# Lipt1, LD05679p, Drosophila melanogaster

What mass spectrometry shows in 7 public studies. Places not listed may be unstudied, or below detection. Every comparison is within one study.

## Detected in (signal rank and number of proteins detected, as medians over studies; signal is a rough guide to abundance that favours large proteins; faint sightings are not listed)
• flight muscle: rank 1300 of 2200 (1 study)
• larva: rank 2100 of 5100 (2 studies, 2000 to 2100)
• prepupa: rank 2800 of 6900 (1 study)
• head: rank 3300 of 5800 (2 studies, 3000 to 3700)
• testis: rank 3800 of 5700 (1 study)

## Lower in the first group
• dissected guts of adult male Drosophila melanogaster; P. entomophila infection (6 h) vs uninfected: 9.6× (n=5)
• whole third instar Drosophila melanogaster larvae; POLγ exonuclease-deficient mtDNA mutator vs tamas wild-type control: 1.8× (n=4)